## Proteins of cultured human bone marrow mesenchymal stromal cells (1 to 217 of 653)

Human bone marrow-derived mesenchymal stromal cells from a commercial source were grown in standard serum-containing growth medium and then profiled. These cells can become bone-forming osteoblasts when cultured with dexamethasone, β-glycerophosphate and ascorbic acid. This sample is a control from a study of how a tRNA-derived fragment, tRF-23, influences bone formation.

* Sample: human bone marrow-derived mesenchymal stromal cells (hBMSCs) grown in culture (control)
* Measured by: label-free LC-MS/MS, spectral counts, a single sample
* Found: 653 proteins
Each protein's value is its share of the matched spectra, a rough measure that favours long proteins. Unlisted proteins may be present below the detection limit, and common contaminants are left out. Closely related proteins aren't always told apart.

PLEC (Plectin): 5.3%; VIM (Vimentin): 4.2%; FN1 (Fibronectin): 3.2%; MYH9 (Myosin-9): 2.6%; COL6A3 (Collagen alpha-3(VI) chain): 2.5%; COL12A1 (Collagen alpha-1(XII) chain): 2.2%; MVP (Major vault protein): 2%; FLNA (Filamin-A): 1.6%; AHNAK (Neuroblast differentiation-associated protein AHNAK): 1.6%; EEF1A1/EEF1A1P5 (Elongation factor 1-alpha 1): 1.4%; TGM2 (Protein-glutamine gamma-glutamyltransferase 2): 1.3%; COL1A1 (Collagen alpha-1(I) chain): 1.1%; DYNC1H1 (Cytoplasmic dynein 1 heavy chain 1): 1.1%; LMNA (Prelamin-A/C): 0.95%; SERPINH1 (Serpin H1): 0.87%; COPA (Coatomer subunit alpha): 0.72%; COL1A2 (Collagen alpha-2(I) chain): 0.72%; SPTBN1 (Spectrin beta chain, non-erythrocytic 1): 0.69%; COL6A1 (Collagen alpha-1(VI) chain): 0.63%.
IQGAP1 (Ras GTPase-activating-like protein IQGAP1): 0.62%; CKAP4 (Cytoskeleton-associated protein 4): 0.61%; COL6A2 (Collagen alpha-2(VI) chain): 0.52%; RPLP0 (Large ribosomal subunit protein uL10): 0.5%; RPL4 (Large ribosomal subunit protein uL4): 0.5%; PLOD1 (Procollagen-lysine,2-oxoglutarate 5-dioxygenase 1): 0.47%; CALD1 (Caldesmon): 0.44%; PLOD2 (Procollagen-lysine,2-oxoglutarate 5-dioxygenase 2): 0.43%; SEPTIN9 (Septin-9): 0.41%; RRBP1 (Ribosome-binding protein 1): 0.41%; COL3A1 (Collagen alpha-1(III) chain): 0.41%; THBS1 (Thrombospondin-1): 0.4%; SERPINE2 (Glia-derived nexin): 0.37%; MYH10 (Myosin-10): 0.37%; MYO1B (Unconventional myosin-Ib): 0.37%; MAP1B (Microtubule-associated protein 1B): 0.36%; PKM (Pyruvate kinase PKM): 0.36%; PPIB (Peptidyl-prolyl cis-trans isomerase B): 0.36%; P4HB (Protein disulfide-isomerase): 0.36%.
ALDH18A1 (Delta-1-pyrroline-5-carboxylate synthase): 0.36%; COL5A1 (Collagen alpha-1(V) chain): 0.35%; PFKP (ATP-dependent 6-phosphofructokinase, platelet type): 0.34%; HSPA8 (Heat shock cognate 71 kDa protein): 0.33%; RPL6 (Large ribosomal subunit protein eL6): 0.33%; HSPB1 (Heat shock protein beta-1): 0.32%; UACA (Uveal autoantigen with coiled-coil domains and ankyrin repeats): 0.32%; PAPSS2 (Bifunctional 3'-phosphoadenosine 5'-phosphosulfate synthase 2): 0.32%; AP2A1 (AP-2 complex subunit alpha-1): 0.32%; PALLD (Palladin): 0.32%; MYO1E (Unconventional myosin-Ie): 0.32%; ANXA2/ANXA2P2 (Annexin A2): 0.31%; ASPH (Aspartyl/asparaginyl beta-hydroxylase): 0.31%; DDX17 (Probable ATP-dependent RNA helicase DDX17): 0.3%; CAVIN1 (Caveolae-associated protein 1): 0.3%; ATP5F1A (ATP synthase F(1) complex subunit alpha, mitochondrial): 0.3%; PFKL (ATP-dependent 6-phosphofructokinase, liver type): 0.29%; HNRNPA1/HNRNPA1L2 (Heterogeneous nuclear ribonucleoprotein A1): 0.28%; RPL3 (Large ribosomal subunit protein uL3): 0.28%.
RPL7A (Large ribosomal subunit protein eL8): 0.28%; EHD2 (EH domain-containing protein 2): 0.28%; COL11A1 (Collagen alpha-1(XI) chain): 0.28%; PRKDC (DNA-dependent protein kinase catalytic subunit): 0.27%; SEPTIN11 (Septin-11): 0.27%; SEPTIN7 (Septin-7): 0.27%; NCL (Nucleolin): 0.27%; RPL12 (Large ribosomal subunit protein uL11): 0.26%; RPL8 (Large ribosomal subunit protein uL2): 0.26%; RAI14 (Ankycorbin): 0.26%; P4HA1 (Prolyl 4-hydroxylase subunit alpha-1): 0.26%; PDIA5 (Protein disulfide-isomerase A5): 0.26%; IGFBP7 (Insulin-like growth factor-binding protein 7): 0.26%; GSN (Gelsolin): 0.25%; ACTN1 (Alpha-actinin-1): 0.25%; MYO1D (Unconventional myosin-Id): 0.25%; DDX1 (ATP-dependent RNA helicase DDX1): 0.25%; MAP4 (Microtubule-associated protein 4): 0.25%; RPL18A (Large ribosomal subunit protein eL20): 0.24%.
RPN1 (Dolichyl-diphosphooligosaccharide--protein glycosyltransferase subunit 1): 0.24%; RPL7 (Large ribosomal subunit protein uL30): 0.24%; SQOR (Sulfide:quinone oxidoreductase, mitochondrial): 0.24%; DNAJC13 (DnaJ homolog subfamily C member 13): 0.23%; IDH2 (Isocitrate dehydrogenase [NADP], mitochondrial): 0.23%; LDHA (L-lactate dehydrogenase A chain): 0.22%; TUFM (Elongation factor Tu, mitochondrial): 0.22%; TRIO (Triple functional domain protein): 0.22%; CLTC (Clathrin heavy chain 1): 0.22%; MYO6 (Unconventional myosin-VI): 0.22%; EEF2 (Elongation factor 2): 0.22%; PDLIM7 (PDZ and LIM domain protein 7): 0.22%; XRCC6 (X-ray repair cross-complementing protein 6): 0.22%; EIF2S3/EIF2S3B (Eukaryotic translation initiation factor 2 subunit 3): 0.22%; XRCC5 (X-ray repair cross-complementing protein 5): 0.22%; COL5A2 (Collagen alpha-2(V) chain): 0.22%; COLGALT1 (Procollagen galactosyltransferase 1): 0.22%; MAP4K4 (Mitogen-activated protein kinase kinase kinase kinase 4): 0.21%; MYO18A (Unconventional myosin-XVIIIa): 0.21%.
EPRS1 (Bifunctional glutamate/proline--tRNA ligase): 0.21%; RPL13A (Large ribosomal subunit protein uL13): 0.21%; RPL18 (Large ribosomal subunit protein eL18): 0.21%; RPL9 (Large ribosomal subunit protein uL6): 0.21%; SEPTIN2 (Septin-2): 0.21%; ARCN1 (Coatomer subunit delta): 0.21%; RPL11 (Large ribosomal subunit protein uL5): 0.2%; HNRNPU (Heterogeneous nuclear ribonucleoprotein U): 0.2%; SLC25A6 (ADP/ATP translocase 3): 0.2%; RPS3 (Small ribosomal subunit protein uS3): 0.19%; RPS4X (Small ribosomal subunit protein eS4, X isoform): 0.19%; AP2M1 (AP-2 complex subunit mu): 0.19%; DHX9 (ATP-dependent RNA helicase A): 0.18%; HNRNPA3 (Heterogeneous nuclear ribonucleoprotein A3): 0.18%; TUBB (Tubulin beta chain): 0.18%; HNRNPM (Heterogeneous nuclear ribonucleoprotein M): 0.18%; SNX18 (Sorting nexin-18): 0.18%; MAP1A (Microtubule-associated protein 1A): 0.18%; ACSL3 (Fatty acid CoA ligase Acsl3): 0.17%.
SEC23A (Protein transport protein Sec23A): 0.17%; AP2B1 (AP-2 complex subunit beta): 0.17%; RPL15 (Large ribosomal subunit protein eL15): 0.17%; MYL6 (Myosin light polypeptide 6): 0.17%; GAPDH (Glyceraldehyde-3-phosphate dehydrogenase): 0.17%; EDIL3 (EGF-like repeat and discoidin I-like domain-containing protein 3): 0.17%; RPS8 (Small ribosomal subunit protein eS8): 0.17%; MOGS (Mannosyl-oligosaccharide glucosidase): 0.17%; LACTB (Serine beta-lactamase-like protein LACTB, mitochondrial): 0.17%; NONO (Non-POU domain-containing octamer-binding protein): 0.16%; DDX5 (Probable ATP-dependent RNA helicase DDX5): 0.16%; RPL14 (Large ribosomal subunit protein eL14): 0.16%; RPL17 (Large ribosomal subunit protein uL22): 0.16%; TBL2 (Transducin beta-like protein 2): 0.16%; HNRNPA2B1 (Heterogeneous nuclear ribonucleoproteins A2/B1): 0.16%; HSPG2 (Basement membrane-specific heparan sulfate proteoglycan core protein): 0.16%; TUBB6 (Tubulin beta-6 chain): 0.15%; MACROH2A1 (Core histone macro-H2A.1): 0.15%; SFPQ (Splicing factor, proline- and glutamine-rich): 0.15%.
RPL13 (Large ribosomal subunit protein eL13): 0.15%; TGFBI (Transforming growth factor-beta-induced protein ig-h3): 0.15%; RPS9 (Small ribosomal subunit protein uS4): 0.15%; PLOD3 (Multifunctional procollagen lysine hydroxylase and glycosyltransferase LH3): 0.15%; RPS7 (Small ribosomal subunit protein eS7): 0.15%; SEC31A (Protein transport protein Sec31A): 0.15%; COL8A1 (Collagen alpha-1(VIII) chain): 0.15%; IARS1 (Isoleucine--tRNA ligase, cytoplasmic): 0.15%; DDX3X (ATP-dependent RNA helicase DDX3X): 0.14%; EFTUD2 (116 kDa U5 small nuclear ribonucleoprotein component): 0.14%; RPL10A (Large ribosomal subunit protein uL1): 0.14%; HNRNPK (Heterogeneous nuclear ribonucleoprotein K): 0.14%; SND1 (Staphylococcal nuclease domain-containing protein 1): 0.14%; NAMPT (Nicotinamide phosphoribosyltransferase): 0.14%; PXDN (Peroxidasin homolog): 0.14%; CTNND1 (Catenin delta-1): 0.13%; MYL9 (Myosin regulatory light polypeptide 9): 0.13%; FLII (Protein flightless-1 homolog): 0.13%; HSD17B12 (Very-long-chain 3-oxoacyl-CoA reductase): 0.13%.
ENAH (Protein enabled homolog): 0.13%; EIF4A1 (Eukaryotic initiation factor 4A-I): 0.13%; CALU (Calumenin): 0.13%; AP3D1 (AP-3 complex subunit delta-1): 0.13%; RPL38 (Large ribosomal subunit protein eL38): 0.13%; H2BC14/H2BC15/H2BC9/… (Histone H2B type 1-M): 0.13%; RPS2 (Small ribosomal subunit protein uS5): 0.13%; RPL27 (Large ribosomal subunit protein eL27): 0.13%; HSPA5 (Endoplasmic reticulum chaperone BiP): 0.13%; PCOLCE (Procollagen C-endopeptidase enhancer 1): 0.13%; ILK (Scaffold protein ILK): 0.13%; RPLP2 (Large ribosomal subunit protein P2): 0.13%; SBF1 (Myotubularin-related protein 5): 0.13%; HADHA (Trifunctional enzyme subunit alpha, mitochondrial): 0.13%; SEC24C (Protein transport protein Sec24C): 0.13%; EIF2S2 (Eukaryotic translation initiation factor 2 subunit 2): 0.13%; TRIM25 (E3 ubiquitin/ISG15 ligase TRIM25): 0.13%; TRIOBP (TRIO and F-actin-binding protein): 0.12%; CSRP1 (Cysteine and glycine-rich protein 1): 0.12%.
PARP4 (Protein mono-ADP-ribosyltransferase PARP4): 0.12%; TRAM1 (Translocating chain-associated membrane protein 1): 0.12%; RPN2 (Dolichyl-diphosphooligosaccharide--protein glycosyltransferase subunit 2): 0.12%; MYO5A (Unconventional myosin-Va): 0.12%; DECR1 (2,4-dienoyl-CoA reductase [(3E)-enoyl-CoA-producing], mitochondrial): 0.12%; PSMD3 (26S proteasome non-ATPase regulatory subunit 3): 0.12%; MSN (Moesin): 0.12%; NT5E (5'-nucleotidase): 0.12%; RPS11 (Small ribosomal subunit protein uS17): 0.12%; RPL35A (Large ribosomal subunit protein eL33): 0.12%; NPM1 (Nucleophosmin): 0.12%; LRRC59 (Leucine-rich repeat-containing protein 59): 0.12%; COPB2 (Coatomer subunit beta'): 0.12%; HSP90B1 (Endoplasmin): 0.12%; PRPF8 (Pre-mRNA-processing-splicing factor 8): 0.12%; CCN2 (CCN family member 2): 0.12%; ESYT2 (Extended synaptotagmin-2): 0.12%; HSD17B4 (Peroxisomal multifunctional enzyme type 2): 0.12%; DPYSL2 (Dihydropyrimidinase-related protein 2): 0.12%.
CCN1 (CCN family member 1): 0.12%; DNAJB4 (DnaJ homolog subfamily B member 4): 0.11%; RPS23 (Small ribosomal subunit protein uS12): 0.11%; HADHB (Trifunctional enzyme subunit beta, mitochondrial): 0.11%; SNRNP200 (U5 small nuclear ribonucleoprotein 200 kDa helicase): 0.11%; MPRIP (Myosin phosphatase Rho-interacting protein): 0.11%; VASP (Vasodilator-stimulated phosphoprotein): 0.11%; RPS16 (Small ribosomal subunit protein uS9): 0.11%; PDIA3 (Protein disulfide-isomerase A3): 0.11%; ENO1 (Alpha-enolase): 0.11%; RPS6 (Small ribosomal subunit protein eS6): 0.11%; ALDOA (Fructose-bisphosphate aldolase A): 0.11%; IGF2BP2 (Insulin-like growth factor 2 mRNA-binding protein 2): 0.11%; FUS (RNA-binding protein FUS): 0.11%; DNM2 (Dynamin-2): 0.11%; EIF2S1 (Eukaryotic translation initiation factor 2 subunit 1): 0.11%; PGK1 (Phosphoglycerate kinase 1): 0.11%; ANPEP (Aminopeptidase N): 0.1%; HSP90AB1 (Heat shock protein HSP 90-beta): 0.1%.
RPL22 (Large ribosomal subunit protein eL22): 0.1%; RPL28 (Large ribosomal subunit protein eL28): 0.1%; STAT1 (Signal transducer and activator of transcription 1-alpha/beta): 0.1%; CEMIP (Cell migration-inducing and hyaluronan-binding protein): 0.1%; SRP72 (Signal recognition particle subunit SRP72): 0.1%; COPG1 (Coatomer subunit gamma-1): 0.1%; SPARC (SPARC): 0.1%; EEFSEC (Selenocysteine-specific elongation factor): 0.1%.

The top of the list reflects a matrix-secreting fibroblast-like cell: collagens of types I, III, V, VI and XII, fibronectin and thrombospondin-1 rank high, together with the collagen-processing machinery (PLOD1, PLOD2, the collagen chaperone SERPINH1, PPIB and P4HB). Vimentin, myosin-9, filamin-A, caldesmon and palladin point to a contractile, mesenchymal cytoskeleton. Because amounts are estimated from spectral counts, very large proteins such as plectin, AHNAK and cytoplasmic dynein heavy chain may rank higher than their molar abundance warrants.